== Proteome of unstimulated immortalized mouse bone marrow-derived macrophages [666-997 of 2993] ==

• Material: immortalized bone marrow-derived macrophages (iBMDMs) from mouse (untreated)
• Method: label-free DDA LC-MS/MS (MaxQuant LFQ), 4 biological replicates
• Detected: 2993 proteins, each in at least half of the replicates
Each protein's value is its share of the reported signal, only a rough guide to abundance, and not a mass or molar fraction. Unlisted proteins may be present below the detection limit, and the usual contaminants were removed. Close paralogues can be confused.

rank	gene	description	share (ppm)	seen in
666	Map4	Microtubule-associated protein 4	180	4/4
667	Ppp1r7	Protein phosphatase 1 regulatory subunit 7	180	4/4
668	Rrbp1	Ribosome-binding protein 1	180	4/4
669	Ywhab	14-3-3 protein beta/alpha	180	4/4
670	Farsa	Phenylalanine--tRNA ligase alpha subunit	180	4/4
671	H3-3a/H3-5	Histone H3.3	180	4/4
672	Fermt3	Fermitin family homolog 3	180	4/4
673	Pcnp	PEST proteolytic signal-containing nuclear protein	170	4/4
674	Aifm1	Apoptosis-inducing factor 1, mitochondrial	170	4/4
675	Lamp2	Lysosome-associated membrane glycoprotein 2	170	4/4
676	Cltb	Clathrin light chain B	170	4/4
677	Kif5b	Kinesin-1 heavy chain	170	4/4
678	Septin9	Septin-9	170	4/4
679	Rprd2	Regulation of nuclear pre-mRNA domain-containing protein 2	170	4/4
680	Usp5	Ubiquitin carboxyl-terminal hydrolase 5	170	4/4
681	Timm13	Mitochondrial import inner membrane translocase subunit Tim13	170	4/4
682	Cltc	Clathrin heavy chain 1	170	4/4
683	Dctn2	Dynactin subunit 2	170	4/4
684	Dnm1l	Dynamin-1-like protein	170	4/4
685	Atp6v1h	V-type proton ATPase subunit H	170	4/4
686	Hibadh	3-hydroxyisobutyrate dehydrogenase, mitochondrial	170	4/4
687	Man2b1	Lysosomal alpha-mannosidase	170	4/4
688	Pfdn1	Prefoldin subunit 1	170	4/4
689	Lipa	Lysosomal acid lipase/cholesteryl ester hydrolase	170	4/4
690	Ndufb4	NADH dehydrogenase [ubiquinone] 1 beta subcomplex subunit 4	170	4/4
691	Slc3a2	Amino acid transporter heavy chain SLC3A2	170	4/4
692	Eif1ax	Eukaryotic translation initiation factor 1A, X-chromosomal	170	4/4
693	Ndufa8	NADH dehydrogenase [ubiquinone] 1 alpha subcomplex subunit 8	170	4/4
694	Cstf2	Cleavage stimulation factor subunit 2	170	4/4
695	Glo1	Lactoylglutathione lyase	160	4/4
696	Sh3gl1	Endophilin-A2	160	4/4
697	Pxn	Paxillin	160	4/4
698	Naxe	NAD(P)H-hydrate epimerase	160	4/4
699	Sord	Sorbitol dehydrogenase	160	4/4
700	Romo1	Reactive oxygen species modulator 1	160	4/4
701	Timm9	Mitochondrial import inner membrane translocase subunit Tim9	160	4/4
702	Fen1	Flap endonuclease 1	160	4/4
703	Eif5	Eukaryotic translation initiation factor 5	160	4/4
704	Numa1	Nuclear mitotic apparatus protein 1	160	4/4
705	Atp5f1d	ATP synthase F(1) complex subunit delta, mitochondrial	160	4/4
706	Kgd4	Alpha-ketoglutarate dehydrogenase component 4	160	4/4
707	Wipf1	WAS/WASL-interacting protein family member 1	160	4/4
708	Sf1	Splicing factor 1	160	4/4
709	Abracl	Costars family protein ABRACL	160	4/4
710	Dek	Protein DEK	160	4/4
711	Acsl4	Long-chain-fatty-acid--CoA ligase 4	160	4/4
712	Mrpl12	Large ribosomal subunit protein bL12m	160	4/4
713	Psmc4	26S proteasome regulatory subunit 6B	160	4/4
714	Rbm14	RNA-binding protein 14	160	4/4
715	Psmd6	26S proteasome non-ATPase regulatory subunit 6	160	4/4
716	Cwc27	Spliceosome-associated protein CWC27 homolog	160	4/4
717	Fam162a	Protein FAM162A	160	4/4
718	Anxa6	Annexin A6	160	4/4
719	Comtd1	Catechol O-methyltransferase domain-containing protein 1	160	4/4
720	Ero1a	ERO1-like protein alpha	160	4/4
721	Rbbp7	Histone-binding protein RBBP7	160	4/4
722	Nasp	Nuclear autoantigenic sperm protein	160	4/4
723	Prpf19	Pre-mRNA-processing factor 19	150	4/4
724	Ptpn18	Tyrosine-protein phosphatase non-receptor type 18	150	4/4
725	Adss2	Adenylosuccinate synthetase isozyme 2	150	4/4
726	Psmd3	26S proteasome non-ATPase regulatory subunit 3	150	4/4
727	Lima1	LIM domain and actin-binding protein 1	150	4/4
728	Chchd2	Coiled-coil-helix-coiled-coil-helix domain-containing protein 2	150	4/4
729	Atp6v1f	V-type proton ATPase subunit F	150	4/4
730	Vapb	Vesicle-associated membrane protein-associated protein B	150	4/4
731	Got1	Aspartate aminotransferase, cytoplasmic	150	4/4
732	Pura	Transcriptional activator protein Pur-alpha	150	4/4
733	H2bc14/H2bc18	Histone H2B type 1-M	150	4/4
734	Cand1	Cullin-associated NEDD8-dissociated protein 1	150	4/4
735	Nsfl1c	NSFL1 cofactor p47	150	4/4
736	Smap	Small acidic protein	150	4/4
737	Larp1	La-related protein 1	150	4/4
738	Hsd17b4	Peroxisomal multifunctional enzyme type 2	150	4/4
739	Chmp1b1	Charged multivesicular body protein 1B1	150	4/4
740	Wars1	Tryptophan--tRNA ligase, cytoplasmic	150	4/4
741	Isg15	Ubiquitin-like protein ISG15	150	4/4
742	Pdhb	Pyruvate dehydrogenase E1 component subunit beta, mitochondrial	150	4/4
743	Adk	Adenosine kinase	150	4/4
744	Srrm2	Serine/arginine repetitive matrix protein 2	150	4/4
745	Thrap3	Thyroid hormone receptor-associated protein 3	150	4/4
746	Ube2i	SUMO-conjugating enzyme UBC9	150	4/4
747	Tes	Testin	150	4/4
748	Snrpa1	U2 small nuclear ribonucleoprotein A'	150	4/4
749	Lsm5	U6 snRNA-associated Sm-like protein LSm5	150	4/4
750	Eef1e1	Eukaryotic translation elongation factor 1 epsilon-1	150	4/4
751	Uqcrc1	Cytochrome b-c1 complex subunit 1, mitochondrial	150	4/4
752	Lpxn	Leupaxin	150	4/4
753	Itgb1	Integrin beta-1	150	4/4
754	Hmga2	High mobility group protein HMGI-C	150	4/4
755	Hdlbp	Vigilin	150	4/4
756	Canx	Calnexin	150	4/4
757	Rexo2	Oligoribonuclease, mitochondrial	150	4/4
758	Psmb7	Proteasome subunit beta type-7	150	4/4
759	Celf2	CUGBP Elav-like family member 2	140	4/4
760	Hnrnpul2	Heterogeneous nuclear ribonucleoprotein U-like protein 2	140	4/4
761	Snx12	Sorting nexin-12	140	4/4
762	Mat2b	Methionine adenosyltransferase 2 subunit beta	140	4/4
763	Rnf213	E3 ubiquitin-protein ligase RNF213	140	4/4
764	Pycr3	Pyrroline-5-carboxylate reductase 3	140	4/4
765	Pcmt1	Protein-L-isoaspartate(D-aspartate) O-methyltransferase	140	4/4
766	Psmc2	26S proteasome regulatory subunit 7	140	4/4
767	Psmc6	26S proteasome regulatory subunit 10B	140	4/4
768	M6pr	Cation-dependent mannose-6-phosphate receptor	140	4/4
769	Epb41l2	Band 4.1-like protein 2	140	4/4
770	Idh3g	Isocitrate dehydrogenase [NAD] subunit gamma 1, mitochondrial	140	4/4
771	Vdac3	Non-selective voltage-gated ion channel VDAC3	140	4/4
772	Fubp3	Far upstream element (FUSE) binding protein 3	140	4/4
773	Snx6	Sorting nexin-6	140	4/4
774	Rnf13	E3 ubiquitin-protein ligase RNF13	140	4/4
775	Uchl1	Ubiquitin carboxyl-terminal hydrolase isozyme L1	140	4/4
776	Ly86	Lymphocyte antigen 86	140	4/4
777	Erp44	Endoplasmic reticulum resident protein 44	140	4/4
778	Eloc	Elongin-C	140	4/4
779	Psat1	Phosphoserine aminotransferase	140	4/4
780	Brix1	Ribosome biogenesis protein BRX1 homolog	140	4/4
781	Lamtor1	Ragulator complex protein LAMTOR1	140	4/4
782	Arpp19	cAMP-regulated phosphoprotein 19	140	4/4
783	Kars1	Lysine--tRNA ligase	140	4/4
784	Psme2	Proteasome activator complex subunit 2	140	4/4
785	Copa	Coatomer subunit alpha	140	4/4
786	Ppt1	Palmitoyl-protein thioesterase 1	140	4/4
787	Ptrh2	Peptidyl-tRNA hydrolase 2, mitochondrial	140	4/4
788	H3c1	Histone H3.1	140	4/4
789	Psma4	Proteasome subunit alpha type-4	140	4/4
790	Pea15	Astrocytic phosphoprotein PEA-15	140	4/4
791	Gtf2f1	General transcription factor IIF subunit 1	140	4/4
792	Ssbp1	Single-stranded DNA-binding protein, mitochondrial	130	4/4
793	Cbx5	Chromobox protein homolog 5	130	4/4
794	Srsf10	Serine/arginine-rich splicing factor 10	130	4/4
795	Hnrnpa0	Heterogeneous nuclear ribonucleoprotein A0	130	4/4
796	Sh3glb1	Endophilin-B1	130	4/4
797	Sars1	Serine--tRNA ligase, cytoplasmic	130	4/4
798	Gfus	GDP-L-fucose synthase	130	4/4
799	P4ha1	Prolyl 4-hydroxylase subunit alpha-1	130	4/4
800	Atp5pb	ATP synthase peripheral stalk subunit b, mitochondrial	130	4/4
801	Cbr1	Carbonyl reductase [NADPH] 1	130	4/4
802	Rpe	Ribulose-phosphate 3-epimerase	130	4/4
803	Csde1	Cold shock domain-containing protein E1	130	4/4
804	Psmd2	26S proteasome non-ATPase regulatory subunit 2	130	4/4
805	Snrnp70	U1 small nuclear ribonucleoprotein 70 kDa	130	4/4
806	Hp1bp3	Heterochromatin protein 1-binding protein 3	130	4/4
807	Mapk3	Mitogen-activated protein kinase 3	130	4/4
808	Hspa1a	Heat shock 70 kDa protein 1A	130	4/4
809	Suclg2	Succinate--CoA ligase [GDP-forming] subunit beta, mitochondrial	130	4/4
810	Bud31	Protein BUD31 homolog	130	4/4
811	Matr3	Matrin-3	130	4/4
812	Shtn1	Shootin-1	130	4/4
813	Gar1	H/ACA ribonucleoprotein complex subunit 1	130	4/4
814	Vma22	Vacuolar ATPase assembly protein VMA22	130	4/4
815	Ganab	Neutral alpha-glucosidase AB	130	4/4
816	Ahsa1	Activator of 90 kDa heat shock protein ATPase homolog 1	130	4/4
817	Ddx39b	Spliceosome RNA helicase Ddx39b	130	4/4
818	Ehd4	EH domain-containing protein 4	130	4/4
819	Tlr13	Toll-like receptor 13	130	3/4
820	Ddx3x/D1Pas1	ATP-dependent RNA helicase DDX3X	130	4/4
821	Adgre1	Adhesion G protein-coupled receptor E1	130	4/4
822	Plbd2	Putative phospholipase B-like 2	130	4/4
823	Eif2s2	Eukaryotic translation initiation factor 2 subunit 2	130	4/4
824	Atp5f1c	ATP synthase F(1) complex subunit gamma, mitochondrial	130	4/4
825	Glod4	Glyoxalase domain-containing protein 4	130	4/4
826	Psmd9	26S proteasome non-ATPase regulatory subunit 9	130	4/4
827	Snrpe	Small nuclear ribonucleoprotein E	130	4/4
828	G3bp2	Ras GTPase-activating protein-binding protein 2	130	4/4
829	Sf3b2	Splicing factor 3B subunit 2	130	4/4
830	Dnaja2	DnaJ homolog subfamily A member 2	130	4/4
831	Micos10	MICOS complex subunit Mic10	130	4/4
832	Ndufb10	NADH dehydrogenase [ubiquinone] 1 beta subcomplex subunit 10	130	4/4
833	Nucb1	Nucleobindin-1	120	4/4
834	F13a1	Coagulation factor XIII A chain	120	4/4
835	Pmm2	Phosphomannomutase 2	120	4/4
836	Elob	Elongin-B	120	4/4
837	Nedd8	Ubiquitin-like protein NEDD8	120	4/4
838	Actr1a	Alpha-centractin	120	4/4
839	Napa	Alpha-soluble NSF attachment protein	120	4/4
840	Atp1a1	Sodium/potassium-transporting ATPase subunit alpha-1	120	4/4
841	Qdpr	Dihydropteridine reductase	120	4/4
842	Vwa5a	von Willebrand factor A domain-containing protein 5A	120	4/4
843	Nsun2	RNA cytosine C(5)-methyltransferase NSUN2	120	4/4
844	Rdx	Radixin	120	4/4
845	Ndufb9	NADH dehydrogenase [ubiquinone] 1 beta subcomplex subunit 9	120	4/4
846	Elmo1	Engulfment and cell motility protein 1	120	4/4
847	Stom	Stomatin	120	4/4
848	Ass1	Argininosuccinate synthase	120	4/4
849	Ddx17	Probable ATP-dependent RNA helicase DDX17	120	4/4
850	Sf3a1	Splicing factor 3A subunit 1	120	4/4
851	Ddx19a	ATP-dependent RNA helicase DDX19A	120	4/4
852	Ppa1	Inorganic pyrophosphatase	120	4/4
853	Stx12	Syntaxin-12	120	4/4
854	Mthfd1	C-1-tetrahydrofolate synthase, cytoplasmic	120	4/4
855	Ndufb1	NADH dehydrogenase [ubiquinone] 1 beta subcomplex subunit 1	120	4/4
856	Ifitm3	Interferon-induced transmembrane protein 3	120	4/4
857	Vapa	Vesicle-associated membrane protein-associated protein A	120	4/4
858	Cnot1	CCR4-NOT transcription complex subunit 1	120	4/4
859	Psmd11	26S proteasome non-ATPase regulatory subunit 11	120	4/4
860	Pin1	Peptidyl-prolyl cis-trans isomerase NIMA-interacting 1	120	4/4
861	Ap2m1	AP-2 complex subunit mu	120	4/4
862	Nudcd2	NudC domain-containing protein 2	120	4/4
863	Ufm1	Ubiquitin-fold modifier 1	120	4/4
864	Dnajc8	DnaJ homolog subfamily C member 8	120	4/4
865	Uqcrc2	Cytochrome b-c1 complex subunit 2, mitochondrial	120	4/4
866	Il16	Pro-interleukin-16	120	4/4
867	Vps35	Vacuolar protein sorting-associated protein 35	120	4/4
868	Npm3	Nucleoplasmin-3	120	4/4
869	Nudt21	Cleavage and polyadenylation specificity factor subunit 5	120	4/4
870	Tmem256	Transmembrane protein 256	120	3/4
871	Dock2	Dedicator of cytokinesis protein 2	120	4/4
872	Metap1	Methionine aminopeptidase 1	120	4/4
873	Oas3	2'-5'-oligoadenylate synthase 3	120	4/4
874	Trmt112	Multifunctional methyltransferase subunit TRM112-like protein	120	4/4
875	Acad10	Acyl-CoA dehydrogenase family member 10	120	4/4
876	Ppid	Peptidyl-prolyl cis-trans isomerase D	120	4/4
877	Mta2	Metastasis-associated protein MTA2	120	4/4
878	Etf1	Eukaryotic peptide chain release factor subunit 1	110	4/4
879	Pfkp	ATP-dependent 6-phosphofructokinase, platelet type	110	4/4
880	Ampd2	AMP deaminase 2	110	4/4
881	Arhgef2	Rho guanine nucleotide exchange factor 2	110	4/4
882	Nceh1	Neutral cholesterol ester hydrolase 1	110	4/4
883	Dok2	Docking protein 2	110	4/4
884	Bin2	Bridging integrator 2	110	4/4
885	Qars1	Glutamine--tRNA ligase	110	4/4
886	Gstm1	Glutathione S-transferase Mu 1	110	4/4
887	Limd2	LIM domain-containing protein 2	110	4/4
888	Fhl3	Four and a half LIM domains protein 3	110	4/4
889	Abcf1	ATP-binding cassette sub-family F member 1	110	4/4
890	Tra2b	Transformer-2 protein homolog beta	110	4/4
891	Eci1	Enoyl-CoA delta isomerase 1, mitochondrial	110	4/4
892	Metap2	Methionine aminopeptidase 2	110	4/4
893	Eif2s3x	Eukaryotic translation initiation factor 2 subunit 3, X-linked	110	4/4
894	Mpp1	55 kDa erythrocyte membrane protein	110	4/4
895	Vta1	Vacuolar protein sorting-associated protein VTA1 homolog	110	4/4
896	Snrpg	Small nuclear ribonucleoprotein G	110	4/4
897	Pitrm1	Presequence protease, mitochondrial	110	4/4
898	Btf3l4	Transcription factor BTF3 homolog 4	110	4/4
899	Nras	GTPase NRas	110	4/4
900	Ilf3	Interleukin enhancer-binding factor 3	110	4/4
901	Acot2	Acyl-coenzyme A thioesterase 2, mitochondrial	110	4/4
902	Gyg1	Glycogenin-1	110	4/4
903	Lamtor3	Ragulator complex protein LAMTOR3	110	4/4
904	Safb	Scaffold attachment factor B1	110	4/4
905	Xdh	Xanthine dehydrogenase/oxidase	110	4/4
906	Lrrc47	Leucine-rich repeat-containing protein 47	110	4/4
907	Eif4e	Eukaryotic translation initiation factor 4E	110	4/4
908	Sbds	Ribosome maturation protein SBDS	110	4/4
909	Ptgr3	Prostaglandin reductase-3	110	3/4
910	Fmnl1	Formin-like protein 1	110	4/4
911	Gng12	Guanine nucleotide-binding protein G(I)/G(S)/G(O) subunit gamma-12	110	4/4
912	Rab14	Ras-related protein Rab-14	110	4/4
913	Ccs	Copper chaperone for superoxide dismutase	110	4/4
914	Cd2ap	CD2-associated protein	110	4/4
915	Tcof1	Treacle protein	110	4/4
916	Septin11	Septin-11	110	4/4
917	Ctnnd1	Catenin delta-1	110	4/4
918	Ptms	Parathymosin	110	4/4
919	C1qc	Complement C1q subcomponent subunit C	110	4/4
920	Fasn	Fatty acid synthase	110	4/4
921	Oxsr1	Serine/threonine-protein kinase OSR1	110	4/4
922	Yars1	Tyrosine--tRNA ligase, cytoplasmic	110	4/4
923	Rab31	Ras-related protein Rab-31	110	4/4
924	Sap18	Histone deacetylase complex subunit SAP18	110	4/4
925	Znf706	Zinc finger protein 706	110	4/4
926	Srrt	Serrate RNA effector molecule homolog	110	4/4
927	Hsph1	Heat shock protein 105 kDa	110	4/4
928	Shmt1	Serine hydroxymethyltransferase, cytosolic	110	4/4
929	Siglec1	Sialoadhesin	110	4/4
930	Ogdh	2-oxoglutarate dehydrogenase complex component E1	100	4/4
931	Dync1h1	Cytoplasmic dynein 1 heavy chain 1	100	4/4
932	Gsr	Glutathione reductase, mitochondrial	100	4/4
933	Hnrnph2	Heterogeneous nuclear ribonucleoprotein H2	100	4/4
934	Sdcbp	Syntenin-1	100	4/4
935	Arhgap30	Rho GTPase-activating protein 30	100	4/4
936	Ndufa5	NADH dehydrogenase [ubiquinone] 1 alpha subcomplex subunit 5	100	4/4
937	Exosc6	Exosome complex component MTR3	100	4/4
938	FAM120A	Constitutive coactivator of PPAR-gamma-like protein 1	100	4/4
939	Atg3	Ubiquitin-like-conjugating enzyme ATG3	100	4/4
940	Ndufs4	NADH dehydrogenase [ubiquinone] iron-sulfur protein 4, mitochondrial	100	4/4
941	Lypla2	Acyl-protein thioesterase 2	100	4/4
942	Plxnb2	Plexin-B2	100	4/4
943	Rac1/Rac3	Ras-related C3 botulinum toxin substrate 1	100	4/4
944	Aars1	Alanine--tRNA ligase, cytoplasmic	100	4/4
945	Eif3g	Eukaryotic translation initiation factor 3 subunit G	100	4/4
946	Nmral1	NmrA-like family domain-containing protein 1	100	4/4
947	Gls	Glutaminase kidney isoform, mitochondrial	100	4/4
948	Mat2a	S-adenosylmethionine synthase isoform type-2	100	4/4
949	Oas1a	2'-5'-oligoadenylate synthase 1A	100	4/4
950	Ahnak2	AHNAK nucleoprotein 2	100	4/4
951	Cwc15	Spliceosome-associated protein CWC15 homolog	100	4/4
952	Sugt1	Protein SGT1 homolog	100	4/4
953	Gng2	Guanine nucleotide-binding protein G(I)/G(S)/G(O) subunit gamma-2	100	4/4
954	Srprb	Signal recognition particle receptor subunit beta	100	4/4
955	Ppm1h	Protein phosphatase 1H	100	4/4
956	Psmd7	26S proteasome non-ATPase regulatory subunit 7	100	4/4
957	Fkbp2	Peptidyl-prolyl cis-trans isomerase FKBP2	100	4/4
958	Znrd2	Protein ZNRD2	100	4/4
959	Gtf2b	Transcription initiation factor IIB	100	4/4
960	Manf	Mesencephalic astrocyte-derived neurotrophic factor	100	4/4
961	Mcl1	Induced myeloid leukemia cell differentiation protein Mcl-1 homolog	100	4/4
962	Api5	Apoptosis inhibitor 5	100	4/4
963	Prpf31	U4/U6 small nuclear ribonucleoprotein Prp31	100	4/4
964	Pqbp1	Polyglutamine-binding protein 1	99	4/4
965	Dync1i2	Cytoplasmic dynein 1 intermediate chain 2	99	4/4
966	Arcn1	Coatomer subunit delta	99	4/4
967	Prkcd	Protein kinase C delta type	99	4/4
968	Supt4h1b/Supt4h1a	Transcription elongation factor SPT4-B	99	4/4
969	Copb2	Coatomer subunit beta'	99	4/4
970	Rbm39	RNA-binding protein 39	99	4/4
971	Dctn1	Dynactin subunit 1	99	4/4
972	Phf5a	PHD finger-like domain-containing protein 5A	99	4/4
973	Ppm1g	Protein phosphatase 1G	99	4/4
974	Akr1e2	1,5-anhydro-D-fructose reductase	99	4/4
975	Fgd3	FYVE, RhoGEF and PH domain-containing protein 3	99	4/4
976	Nap1l4	Nucleosome assembly protein 1-like 4	99	4/4
977	Gatd1	Glutamine amidotransferase-like class 1 domain-containing protein 1	98	4/4
978	Hmgb3	High mobility group protein B3	98	4/4
979	Ddx52	Probable ATP-dependent RNA helicase DDX52	98	4/4
980	Arhgef7	Rho guanine nucleotide exchange factor 7	98	4/4
981	Coro7	Coronin-7	98	4/4
982	Rps6ka3	Ribosomal protein S6 kinase alpha-3	98	4/4
983	Gspt1/Gspt2	Eukaryotic peptide chain release factor GTP-binding subunit ERF3A	98	4/4
984	Skap2	Src kinase-associated phosphoprotein 2	98	4/4
985	Sp100	Nuclear autoantigen Sp-100	97	4/4
986	Nqo2	Ribosyldihydronicotinamide dehydrogenase [quinone]	97	4/4
987	Idh3b	Isocitrate dehydrogenase	97	4/4
988	Pck2	Phosphoenolpyruvate carboxykinase [GTP], mitochondrial	97	4/4
989	Oxsm	3-oxoacyl-[acyl-carrier-protein] synthase, mitochondrial	97	4/4
990	Top1	DNA topoisomerase 1	97	4/4
991	Pfdn2	Prefoldin subunit 2	97	4/4
992	Lsm3	U6 snRNA-associated Sm-like protein LSm3	97	4/4
993	Pip4k2a	Phosphatidylinositol 5-phosphate 4-kinase type-2 alpha	96	4/4
994	Pabpn1	Polyadenylate-binding protein 2	96	4/4
995	Naa11	N-alpha-acetyltransferase 11	96	4/4
996	Kctd12	BTB/POZ domain-containing protein KCTD12	96	4/4
997	Sfxn3	Sideroflexin-3	96	4/4